## Homo sapiens Acetoacetyl-CoA synthetase (AACS) [Q86V21] (entries 1 to 295 of 590)

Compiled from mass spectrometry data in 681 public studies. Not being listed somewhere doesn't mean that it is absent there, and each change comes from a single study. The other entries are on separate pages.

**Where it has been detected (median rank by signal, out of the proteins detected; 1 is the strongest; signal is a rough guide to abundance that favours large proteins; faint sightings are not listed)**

urothelial cells (Homo sapiens with BK polyomavirus) [no. 660 of 7500 (1 study)]
urothelial cells [no. 670 of 7500 (1 study)]
renal proximal tubular epithelial cells (Homo sapiens with BK polyomavirus) [no. 710 of 7500 (1 study)]
renal proximal tubular epithelial cells [no. 720 of 7500 (1 study)]
NCI-H660 cells [no. 850 of 9500 (1 study)]
CaOV3 cells [no. 650 of 5000 (1 study)]
MCF7 and T47D cells [no. 980 of 7400 (1 study)]
SW1463 cells [no. 1100 of 8600 (1 study)]
HFFF2 cells (Homo sapiens with Human betaherpesvirus 5) [no. 990 of 6800 (1 study)]
LNCaP AI cells [no. 1000 of 6700 (1 study)]
intestinal epithelial cell monolayers [no. 940 of 5500 (1 study)]
colon organoids [no. 1000 of 5400 (2 studies, 700 to 1300)]
mammary epithelial and breast cancer cell lines [no. 950 of 4300 (1 study)]
LNCaP cells [no. 1100 of 6100 (6 studies, 890 to 2000)]
MRC-5 cells (Homo sapiens with Simian adenovirus Y25 with Severe acute respiratory syndrome coronavirus 2) [no. 1100 of 5900 (1 study)]
HFFF2 cells [no. 1200 of 6700 (1 study)]
enteroids [no. 1200 of 6300 (1 study)]
cholangiocytes [no. 1300 of 7500 (1 study)]
pancreatic β-like cell spheroids [no. 750 of 2400 (1 study)]
HCCLM3 cells [no. 1200 of 5800 (1 study)]
IMR-90 cells [no. 1400 of 7500 (1 study)]
NIH:OVCAR-3 cells [no. 1100 of 4900 (1 study)]
skeletal muscle myotubes [no. 1000 of 3600 (1 study)]
kidney tubular epithelial cells [no. 1600 of 9200 (1 study)]
metastatic pancreatic ductal adenocarcinoma tumor [no. 1400 of 7000 (1 study)]
KM12C cells [no. 1400 of 6800 (1 study)]
MRC-5 cells [no. 1200 of 4700 (2 studies, 1100 to 1300)]
pancreatic neuroendocrine neoplasm [no. 1500 of 7000 (1 study)]
GP2d cells [no. 1400 of 6200 (1 study)]
MDA-MB-231-LM2 cells [no. 1400 of 5600 (1 study)]
Ishikawa cells [no. 1400 of 5400 (2 studies, 680 to 2100)]
A-498 cells [no. 1600 of 7400 (1 study)]
MEL202 R625G-DEG cells [no. 1700 of 7900 (1 study)]
sperm [no. 1400 of 5000 (5 studies, 880 to 2400)]
T47D cells [no. 1400 of 5200 (6 studies, 1000 to 2400)]
A549 cells (Homo sapiens with Severe acute respiratory syndrome coronavirus 2) [no. 1400 of 5200 (2 studies, 1000 to 1800)]
soleus muscle [no. 1500 of 5800 (1 study)]
LS1034 cells [no. 1800 of 7900 (1 study)]
cancer-associated fibroblasts [no. 1600 of 6700 (2 studies, 720 to 2500)]
U251 cells [no. 1500 of 5400 (3 studies, 1400 to 2200)]
T24 cells [no. 1800 of 7700 (2 studies, 1300 to 2200)]
VCaP cells [no. 1600 of 6300 (2 studies, 1500 to 1700)]
A549 cells (Homo sapiens with Simian adenovirus Y25 with Severe acute respiratory syndrome coronavirus 2) [no. 1600 of 6400 (1 study)]
prostate cancer cells [no. 2000 of 9600 (1 study)]
jejunal enteroids [no. 1700 of 6700 (1 study)]
choroid plexus organoids [no. 1700 of 6300 (1 study)]
A431 cells [no. 1900 of 7900 (3 studies, 1700 to 3500)]
KURAMOCHI cells [no. 1500 of 5100 (1 study)]
KM12L4a cells [no. 1600 of 5600 (1 study)]
cancer cell lines [no. 1800 of 6900 (2 studies, 610 to 3000)]
colorectal cancer organoids [no. 1700 of 6300 (2 studies, 1000 to 2500)]
THP-1 macrophages (Homo sapiens with Vaccinia virus) [no. 1900 of 7200 (1 study)]
A549-hACE2 cells [no. 1800 of 6700 (1 study)]
pancreatic duct-like organoids [no. 1600 of 5000 (2 studies, 580 to 2600)]
SW1990 cells [no. 1900 of 7000 (1 study)]
patient-derived glioblastoma cells [no. 1400 of 4100 (1 study)]
SNU-423 cells [no. 1800 of 6600 (1 study)]
colon goblet cells [no. 1800 of 6800 (1 study)]
colorectal tumor [no. 2000 of 8000 (2 studies, 1500 to 2500)]
trophectoderm-like cells [no. 2100 of 8600 (1 study)]
OVCAR-3 cells [no. 2100 of 8700 (2 studies, 1900 to 2300)]
SK-MEL-147 cells [no. 2000 of 8000 (1 study)]
OECM-1 cells [no. 1900 of 6700 (1 study)]
AML cells [no. 1800 of 6200 (2 studies, 940 to 2600)]
MCF-7 cells [no. 1700 of 5600 (24 studies, middle half 1300 to 2200)]
A549-hACE2 cells (Homo sapiens with Severe acute respiratory syndrome coronavirus 2) [no. 1900 of 6700 (1 study)]
embryonic stem cells [no. 1900 of 7200 (5 studies, 1600 to 3100)]
organotypic epidermis [no. 1900 of 6700 (1 study)]
induced pluripotent stem cells [no. 2000 of 7700 (14 studies, middle half 1700 to 2800)]
OV81.2 cells [no. 2000 of 7200 (1 study)]
EBC-1 cells [no. 2000 of 7100 (1 study)]
intestinal organoid monolayers (Homo sapiens with microbial community) [no. 1900 of 6300 (1 study)]
BLM cells [no. 2100 of 7700 (1 study)]
PSN1 cells [no. 2300 of 8900 (1 study)]
RMG-1 cells [no. 1200 of 2500 (1 study)]
prefrontal cortex [no. 2200 of 8500 (1 study)]
MDA-MB-468 cells [no. 1800 of 5600 (5 studies, 1400 to 2100)]
OPM-2 cells [no. 2200 of 8100 (1 study)]
melanoma [no. 2100 of 7300 (3 studies, 1700 to 2400)]
giant cell tumor of bone cells [no. 2000 of 7000 (1 study)]
NCI-H292 cells [no. 1900 of 6000 (1 study)]
Ramos cells [no. 1800 of 5500 (4 studies, 1600 to 2500)]
HFFF-TERT fibroblasts (Homo sapiens with Human betaherpesvirus 5) [no. 2100 of 7000 (2 studies, 2000 to 2200)]
SUM159PT cells [no. 1900 of 5600 (5 studies, 1300 to 3000)]
LS180 cells [no. 2600 of 11000 (1 study)]
MCF10A cells [no. 1900 of 6000 (8 studies, middle half 1500 to 2900)]
dermal microvascular endothelial cells [no. 2000 of 6700 (2 studies, 1900 to 2200)]
brain organoids (Homo sapiens with Oropouche virus) [no. 1800 of 5200 (1 study)]
urothelial tumor cells [no. 1500 of 3700 (1 study)]
HFFF-TERT fibroblasts [no. 2100 of 6900 (2 studies, 1900 to 2300)]
skin organoid epidermis [no. 2100 of 7100 (1 study)]
pluripotent stem cells [no. 1900 of 5600 (1 study)]
HT-29 cells [no. 2200 of 7500 (5 studies, 1500 to 3100)]
stem cell-derived cerebral organoids [no. 1900 of 5600 (1 study)]
gingival crevicular fluid (Homo sapiens with microbial community) [no. 1300 of 2500 (1 study)]
lung [no. 2400 of 8800 (3 studies, 1500 to 4100)]
TT cells [no. 2300 of 8100 (1 study)]
iPS cells [no. 2200 of 7100 (2 studies, 2100 to 2300)]
tumor [no. 2000 of 6200 (1 study)]
SW480 cells [no. 2300 of 7900 (5 studies, 1300 to 2600)]
ES-2 cells [no. 1800 of 4800 (1 study)]
LM2 cells [no. 2200 of 7400 (1 study)]
ML-2 cells [no. 2000 of 5800 (1 study)]
LX-2 cells [no. 2200 of 7300 (2 studies, 1500 to 3000)]
22Rv1 cells [no. 1900 of 5200 (7 studies, 1600 to 2300)]
iPSC-derived cardiomyocyte differentiation culture [no. 1700 of 4400 (1 study)]
granulosa cells [no. 2000 of 5700 (1 study)]
HFFF-TERT fibroblasts (Homo sapiens with Vaccinia virus) [no. 2200 of 6900 (2 studies, 1900 to 2400)]
mesangial cells [no. 2200 of 6800 (1 study)]
mammary xenograft tumor (Homo sapiens with Mus musculus) [no. 2400 of 8100 (1 study)]
CHME3 cells [no. 1600 of 3800 (1 study)]
KM12SM cells [no. 2200 of 6700 (1 study)]
urothelial tumoroids [no. 1600 of 3800 (1 study)]
Mast97 cells [no. 2500 of 8700 (1 study)]
H441 cells [no. 2300 of 7700 (2 studies, 2200 to 2500)]
Calu-3 cells (Homo sapiens with Severe acute respiratory syndrome coronavirus 2) [no. 2300 of 7400 (4 studies, 1400 to 3000)]
hESC-derived organoids [no. 2300 of 7200 (1 study)]
SK-N-BE(2) cells [no. 2300 of 7600 (1 study)]
HPAF-II cells [no. 1900 of 4900 (1 study)]
SCC13 cells [no. 1800 of 4400 (1 study)]
MCF7-TR cells [no. 1500 of 3100 (1 study)]
DLD-1 cells [no. 2200 of 6600 (5 studies, 1800 to 3300)]
placenta barrier model [no. 2300 of 7000 (1 study)]
pancreatic cancer cell lines [no. 1600 of 3500 (1 study)]
KMS-34 cells [no. 1900 of 4700 (1 study)]
foreskin fibroblasts [no. 2300 of 7200 (1 study)]
HaCaT cells [no. 2500 of 8400 (3 studies, 2400 to 2700)]
GSC456 glioblastoma stem cells [no. 2300 of 7000 (1 study)]
prostate cancer organoids [no. 2300 of 7100 (1 study)]
MDA-MB-231 cells [no. 2000 of 5300 (24 studies, middle half 1600 to 2300)]
A549 cells (Homo sapiens with Influenza B virus) [no. 2000 of 5300 (1 study)]
BT-20 cells [no. 2200 of 6000 (2 studies, 2000 to 2400)]
BT-474 cells [no. 2100 of 5800 (4 studies, 1500 to 3000)]
Hs 578T cells [no. 2100 of 5500 (1 study)]
BT-549 cells [no. 2300 of 7000 (3 studies, 1600 to 3600)]
PC-3 cells [no. 2300 of 6900 (7 studies, 1400 to 3000)]
U2OS cells [no. 2300 of 6600 (13 studies, middle half 1600 to 2600)]
epidermis of skin equivalent [no. 1700 of 3700 (1 study)]
DU145 cells [no. 2200 of 6200 (2 studies, 1800 to 2700)]
A549 cells [no. 2400 of 7200 (19 studies, middle half 2000 to 2800)]
PEO1 cells [no. 2300 of 6300 (1 study)]
tumor pericytes [no. 2100 of 5600 (1 study)]
1321N1 cells [no. 3000 of 11000 (1 study)]
HMC3 cells [no. 2600 of 8200 (1 study)]
SKOV3-IP1 cells [no. 2300 of 6300 (1 study)]
bone marrow mesenchymal stem cells [no. 2100 of 5500 (2 studies, 1800 to 2400)]
Caco-2 cells (Homo sapiens with Severe acute respiratory syndrome coronavirus 2) [no. 2100 of 5200 (3 studies, 1700 to 2700)]
brain microvascular endothelial cells [no. 2100 of 5100 (4 studies, 1800 to 2200)]
OE19 cells [no. 1600 of 3200 (1 study)]
A549-ACE2 cells (Homo sapiens with Severe acute respiratory syndrome coronavirus 2) [no. 2100 of 5500 (2 studies, 1900 to 2400)]
iPSC-derived midbrain progenitor cells [no. 2400 of 6700 (1 study)]
IGROV1 cells [no. 2100 of 5200 (1 study)]
coronary artery smooth muscle cells [no. 1800 of 4000 (1 study)]
adipocytes [no. 1800 of 3700 (2 studies, 1600 to 1900)]
esophagus [no. 2000 of 4600 (4 studies, 330 to 2800)]
SK-MEL-2 cells [no. 2400 of 6600 (1 study)]
BJ-5ta cells [no. 2300 of 6400 (1 study)]
SK-BR-3 cells [no. 2200 of 5600 (3 studies, 960 to 4000)]
THP-1 macrophages [no. 2300 of 6000 (2 studies, 1700 to 2800)]
MIA PaCa-2 cells [no. 2300 of 6100 (7 studies, 1500 to 3200)]
MAST109 cells [no. 2700 of 8700 (1 study)]
HepG2 cells [no. 2400 of 6400 (18 studies, middle half 2000 to 3100)]
A375 cells [no. 2300 of 6000 (12 studies, middle half 1900 to 2700)]
cultured cancer cells [no. 2700 of 8300 (1 study)]
2-cell embryo [no. 2300 of 6100 (1 study)]
iPSC-derived microglia [no. 2400 of 6700 (2 studies, 2300 to 2500)]
OCI-Ly1 cells [no. 2600 of 7900 (1 study)]
transplanted colon organoids [no. 2000 of 4700 (1 study)]
LOUCY cells [no. 1800 of 3600 (1 study)]
limbal epithelial stem cells [no. 1900 of 4100 (1 study)]
low-grade serous ovarian cancer cells [no. 1700 of 3400 (1 study)]
glioblastoma cells [no. 2800 of 8700 (2 studies, 1600 to 4000)]
HCT-15 cells [no. 2200 of 5400 (1 study)]
N/TERT keratinocytes [no. 2100 of 4700 (1 study)]
SW620 cells [no. 2500 of 6700 (4 studies, 2100 to 2900)]
HEK293 Flp-In cells [no. 2800 of 8400 (1 study)]
H9 embryonic stem cells [no. 2000 of 4600 (1 study)]
SEM cells [no. 2700 of 8100 (1 study)]
CD4+ CAR-T cells [no. 2200 of 5100 (1 study)]
induced neurons [no. 2700 of 7600 (3 studies, 850 to 3500)]
A549-ACE2 cells [no. 2200 of 5300 (2 studies, 1900 to 2600)]
exocrine pancreas parenchyma [no. 2400 of 5900 (1 study)]
pancreas [no. 2400 of 6200 (3 studies, 1900 to 3900)]
JeKo-1 cells [no. 2300 of 5500 (1 study)]
articular chondrocytes [no. 2600 of 7200 (1 study)]
iPSC-derived cardiomyocytes [no. 2500 of 6500 (3 studies, 2100 to 4000)]
RCC4 cells [no. 2500 of 6300 (1 study)]
HAP1 cells [no. 2600 of 7100 (10 studies, middle half 2500 to 2900)]
HFF-1 cells [no. 2600 of 7200 (2 studies)]
hTERT RPE-1 cells [no. 2800 of 7800 (2 studies, 2300 to 3200)]
stem cell-derived islets [no. 2100 of 4700 (1 study)]
cultured breast cell line [no. 2600 of 6900 (1 study)]
U1 cells (Homo sapiens with Human immunodeficiency virus 1) [no. 2500 of 6400 (1 study)]
AsPC-1 cells [no. 2300 of 5300 (2 studies)]
MNT-1 cells [no. 2400 of 5800 (2 studies, 1900 to 2900)]
hCMEC/D3 cells [no. 2300 of 5500 (2 studies, 1900 to 2700)]
keratinocytes [no. 2000 of 4000 (5 studies, 1300 to 2200)]
HMy2.C1R cells [no. 2800 of 7700 (1 study)]
NCI-H838 cells [no. 1800 of 3100 (1 study)]
patient-derived tumoroids [no. 2600 of 6600 (1 study)]
NCI-H1975 cells [no. 2400 of 5500 (2 studies, 1800 to 2900)]
CD8+ CAR-T cells [no. 2600 of 6400 (1 study)]
HD-MB03 cells [no. 2100 of 4300 (2 studies)]
GAMG cells [no. 2700 of 7000 (2 studies, 1500 to 3900)]
MFM223 and MDA-MB-231 cells [no. 2700 of 6900 (1 study)]
embryoid bodies [no. 2800 of 7200 (1 study)]
MV4-11 cells [no. 2700 of 6700 (5 studies, 1600 to 3600)]
HaCaT cells (Homo sapiens with Human alphaherpesvirus 1) [no. 2500 of 5800 (1 study)]
breast [no. 2500 of 5900 (1 study)]
THP-1 cells (Homo sapiens with Semliki Forest virus) [no. 2300 of 4900 (1 study)]
retinal pigment epithelium [no. 2800 of 7100 (1 study)]
SaOS-2 cells [no. 2700 of 7000 (1 study)]
pancreatic stellate cells [no. 2100 of 4200 (1 study)]
cardiac fibroblasts [no. 2100 of 3900 (1 study)]
osteoblasts [no. 2800 of 7100 (1 study)]
MOLM-13 cells [no. 2900 of 7600 (2 studies, 2700 to 3100)]
ChiPS4 cells [no. 2100 of 3900 (1 study)]
ACHN cells [no. 2000 of 3400 (1 study)]
HCC1937 cells [no. 2100 of 4100 (1 study)]
germinal vesicle oocytes [no. 2600 of 6000 (1 study)]
OV231 cells [no. 2800 of 7200 (1 study)]
Caco-2 cells [no. 2400 of 5200 (5 studies, 2100 to 2600)]
SNU-387 cells [no. 2700 of 6300 (2 studies, 2200 to 3200)]
Calu-3 cells [no. 2900 of 7400 (2 studies, 2200 to 3600)]
JJN-3 cells [no. 3100 of 8400 (1 study)]
AGS cells [no. 2500 of 5300 (3 studies, 2000 to 2500)]
HFFF-TERT fibroblasts (Homo sapiens with human cytomegalovirus) [no. 2600 of 5800 (1 study)]
HUVEC [no. 2700 of 6500 (5 studies, 1800 to 4700)]
Hep3B2.1-7 cells [no. 2800 of 6600 (1 study)]
OVSAHO cells [no. 2400 of 5000 (1 study)]
Panc 10.05 cells [no. 2500 of 5500 (1 study)]
A549 cells (Homo sapiens with Influenza A virus) [no. 3200 of 8600 (3 studies, 2100 to 4200)]
NCI-H1568 cells [no. 2900 of 7200 (1 study)]
A2780 cells [no. 2900 of 7300 (3 studies, 2000 to 4300)]
mesenchymal stem cells [no. 2900 of 6900 (2 studies, 2300 to 3400)]
lentoid bodies [no. 3200 of 8700 (1 study)]
dermal fibroblasts [no. 2600 of 5700 (6 studies, 1700 to 5300)]
JHOC-5 cells [no. 2900 of 6900 (2 studies, 2500 to 3300)]
esophageal epithelium [no. 1700 of 2500 (1 study)]
osteosarcoma cells [no. 2900 of 7100 (1 study)]
DAOY cells [no. 2700 of 5900 (2 studies, 2500 to 2900)]
NCH82 cells [no. 1800 of 2600 (1 study)]
head and neck squamous cell carcinoma tumor [no. 3300 of 9200 (1 study)]
liver sinusoidal endothelial cells [no. 2900 of 6800 (1 study)]
U-937 cells [no. 2800 of 6400 (3 studies, 2200 to 3700)]
fibroblasts (Homo sapiens with human cytomegalovirus) [no. 2800 of 6600 (1 study)]
low-grade serous ovarian carcinoma cell lines [no. 2600 of 5500 (1 study)]
A549-ACE2 cells (Homo sapiens with Severe acute respiratory syndrome-related coronavirus) [no. 2400 of 4800 (1 study)]
glioma stem cells [no. 2900 of 7000 (3 studies, 2300 to 5200)]
KBM-7 cells [no. 3100 of 7500 (1 study)]
ARPE-19 cells [no. 2900 of 6600 (2 studies, 2200 to 3500)]
white matter [no. 2900 of 6900 (1 study)]
THP-1 cells [no. 2700 of 6000 (11 studies, middle half 2100 to 3100)]
HEK293T cells [no. 3000 of 7100 (21 studies, middle half 2600 to 3600)]
SiHa cells (Homo sapiens with Human papillomavirus type 16) [no. 2200 of 3900 (1 study)]
pericytes [no. 2900 of 6500 (1 study)]
bone marrow stromal stem cells [no. 2200 of 3700 (1 study)]
NB1 cells [no. 3200 of 8300 (2 studies, 2500 to 4000)]
MOLT-16 cells [no. 2100 of 3400 (1 study)]
NT2-D1 cells [no. 2500 of 4800 (1 study)]
iPSC-derived astrocytes (Homo sapiens with JC polyomavirus) [no. 3100 of 7600 (1 study)]
Flp-In 293 cells [no. 3100 of 7700 (1 study)]
HUVEC-CS cells [no. 2800 of 5900 (1 study)]
1BR3-hTERT cells [no. 3100 of 7400 (1 study)]
RS4;11 cells [no. 2800 of 5800 (1 study)]
blastocyst [no. 2700 of 5800 (1 study)]
NCI-H929 cells [no. 3300 of 8500 (1 study)]
WM239A cells [no. 3100 of 7200 (1 study)]
brown adipocytes [no. 2000 of 3100 (1 study)]
TIG-3 cells [no. 3000 of 6700 (1 study)]
cultured adipocytes [no. 2800 of 6000 (1 study)]
OCI-AML3 cells [no. 2600 of 5200 (2 studies, 2400 to 2900)]
CD8+ T cell clones [no. 2000 of 2800 (1 study)]
A375R cells [no. 2800 of 5600 (1 study)]
iPSC-derived astrocytes [no. 3100 of 6900 (2 studies, 3000 to 3200)]
QBI-293 cells [no. 3100 of 7000 (1 study)]
KM12 cells [no. 2700 of 5500 (2 studies, 1500 to 3900)]
ovarian tumor [no. 3200 of 7300 (3 studies, 2600 to 3500)]
KCNR cells [no. 3500 of 8700 (1 study)]
TEX cells [no. 3000 of 6800 (1 study)]
lymphoma cell lines [no. 3500 of 9100 (1 study)]
colon [no. 2500 of 4600 (4 studies, 2100 to 3900)]
rectal cancer [no. 2300 of 4000 (1 study)]
SK-OV-3 cells [no. 2600 of 4900 (2 studies, 1800 to 3400)]
RC-K8 cells [no. 3300 of 7800 (1 study)]
VL-17A cells [no. 2900 of 6100 (1 study)]
vertebra bone marrow [no. 2800 of 5400 (1 study)]
colorectal adenoma [no. 3000 of 6300 (2 studies, 2600 to 3300)]
pancreatic islets [no. 2900 of 5800 (2 studies, 2600 to 3100)]
ovarian clear cell carcinoma cells [no. 3000 of 6100 (1 study)]
SW480 and SW620 cells [no. 2300 of 3700 (1 study)]
HPNE cells [no. 2700 of 4900 (1 study)]
BxPC-3 cells [no. 2200 of 3400 (2 studies)]
D283 Med cells [no. 3700 of 9600 (1 study)]
PNT1A cells [no. 2800 of 5300 (1 study)]